# EGM_09124 (Perilipin), Macaca fascicularis

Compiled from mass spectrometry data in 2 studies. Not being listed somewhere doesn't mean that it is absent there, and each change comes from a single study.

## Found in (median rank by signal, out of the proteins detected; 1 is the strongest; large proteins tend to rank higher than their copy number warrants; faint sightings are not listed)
* spinal cord — rank 390 of 5200 (1 study)
* cerebral cortex — rank 1400 of 5300 (1 study)
* liver — rank 2400 of 4300 (1 study)